**Alpha-mannosidase (PADG_04148) in Paracoccidioides brasiliensis**

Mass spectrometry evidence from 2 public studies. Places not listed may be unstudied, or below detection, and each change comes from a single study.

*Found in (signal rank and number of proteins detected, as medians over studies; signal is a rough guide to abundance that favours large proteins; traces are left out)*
cultured cells [rank 560 of 1800 (1 study)]
yeast cells [rank 490 of 1200 (1 study)]

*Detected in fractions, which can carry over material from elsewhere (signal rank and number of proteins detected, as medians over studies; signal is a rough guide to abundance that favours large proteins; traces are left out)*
cultured cells, extracellular vesicles [rank 75 of 660 (1 study)]